**Dmac2l ATP synthase subunit s, mitochondrial in Rattus norvegicus [Q5XIM4]**

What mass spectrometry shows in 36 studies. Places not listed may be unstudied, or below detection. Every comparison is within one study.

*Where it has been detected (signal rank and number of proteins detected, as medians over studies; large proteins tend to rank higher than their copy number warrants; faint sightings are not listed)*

* heart: rank 850 of 4300 (8 studies, middle half 710 to 950)
* right ventricle: rank 850 of 3200 (2 studies, 600 to 1100)
* left ventricle: rank 1200 of 5400 (1 study)
* heart left ventricle: rank 970 of 3300 (4 studies, 790 to 2200)
* left atrium: rank 1600 of 5600 (1 study)
* kidney: rank 1700 of 5100 (4 studies, 1400 to 3200)
* medial prefrontal cortex: rank 1700 of 4500 (1 study)
* right atrium: rank 1900 of 5700 (1 study)
* brain: rank 1500 of 3500 (3 studies, 750 to 4200)
* lateral septum: rank 1600 of 3800 (1 study)
* testis: rank 1500 of 2900 (2 studies, 1100 to 1800)
* skeletal muscle: rank 1200 of 1700 (1 study)
* kidney tubules: rank 2200 of 5900 (1 study)
* nucleus accumbens: rank 2600 of 5900 (2 studies, 1400 to 3700)
* frontal cortex: rank 2600 of 5800 (2 studies, 2200 to 2900)
* prostate: rank 2300 of 3900 (1 study)
* liver: rank 2600 of 4600 (3 studies, 1600 to 3400)
* hippocampus: rank 3600 of 8000 (3 studies, 2800 to 3800)
* spinal cord: rank 3300 of 6200 (3 studies, 3000 to 3700)
* glomerulus: rank 3400 of 6200 (1 study)
* atrial cardiomyocytes: rank 2800 of 4400 (1 study)
* neurointermediate lobe of pituitary: rank 4100 of 7400 (2 studies, 3400 to 4900)

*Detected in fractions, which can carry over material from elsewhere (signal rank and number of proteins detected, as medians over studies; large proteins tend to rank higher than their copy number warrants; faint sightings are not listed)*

* right ventricle, mitochondria: rank 680 of 2500 (1 study)
* frontal cortex, synaptosomes: rank 1700 of 6700 (1 study)

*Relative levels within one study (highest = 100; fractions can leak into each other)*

* right ventricle 100, left ventricle 93, left atrium 53, right atrium 36
* heart 100, testis 58, brain 36, kidney 35, down to lung 10

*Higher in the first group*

* 3 days of differentiation vs undifferentiated myoblasts [membrane-enriched fraction of rat L6 myoblast cell line differentiated into myotubes]: 1.4x (n=3)
* 7-day myotubes vs undifferentiated myoblasts [membrane-enriched fraction of rat L6 myoblast cell line differentiated into myotubes]: 1.7x (n=3)

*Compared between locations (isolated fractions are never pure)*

* kidney vs lung [Rattus norvegicus]: 3.9x higher (n=8, technical repeats)
* tubules vs glomeruli, after ex vivo perifusion [Rattus norvegicus]: 3x higher (n=3)
* left atrium vs left ventricle [heart tissue of rats]: 1.8x lower (n=3)
* right atrium vs right ventricle [heart tissue of rats]: 2.7x lower (n=3)
* skeletal muscle vs heart [Rattus norvegicus]: 2.5x lower (n=8, technical repeats)